== SCL5 Scarecrow-like protein 5 in Arabidopsis thaliana ==

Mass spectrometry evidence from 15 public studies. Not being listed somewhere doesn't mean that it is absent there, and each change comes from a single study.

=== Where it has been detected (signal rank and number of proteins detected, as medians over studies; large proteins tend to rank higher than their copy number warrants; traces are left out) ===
* embryo  rank 960 of 1900 (1 study)
* cell suspension culture  rank 1700 of 4800 (1 study)
* shoot  rank 2200 of 5300 (2 studies, 1300 to 3100)
* seed  rank 3200 of 7800 (1 study)
* seedling  rank 3000 of 6300 (3 studies, 2000 to 3400)
* root  rank 2600 of 4800 (5 studies, 1400 to 2900)
* whole plant  rank 4500 of 8500 (2 studies, 4200 to 4700)

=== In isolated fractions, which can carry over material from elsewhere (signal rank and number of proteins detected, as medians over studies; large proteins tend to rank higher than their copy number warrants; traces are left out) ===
* cell suspension culture, soluble fraction  rank 1500 of 6000 (1 study)

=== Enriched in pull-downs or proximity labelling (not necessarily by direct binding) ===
* YFP-RH3 pull-down vs untransformed control, Pst DC3000 hrcC- inoculated [anti-GFP pull-downs from leaves of adult Arabidopsis thaliana plants inoculated with Pseudomonas syringae pv. tomato DC3000 hrcC-]: quantified only in RH3 hrcC- (n=3)